== Dmel\CG8441 (LD38910p) in Drosophila melanogaster ==

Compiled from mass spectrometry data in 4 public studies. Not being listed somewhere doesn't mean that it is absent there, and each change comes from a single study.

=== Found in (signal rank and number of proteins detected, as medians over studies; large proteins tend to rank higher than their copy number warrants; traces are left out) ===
• prepupa — #2400 of 6900 (1 study)
• larva — #3200 of 5100 (2 studies, 2700 to 3600)
• testis — #3500 of 5700 (1 study)

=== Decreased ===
• dissected guts of adult male Drosophila melanogaster | P. entomophila infection (16 h) vs uninfected | 1.6x (n=5)
• dissected guts of adult female Drosophila melanogaster | P. entomophila infection (16 h) vs uninfected | 2.3x (n=5)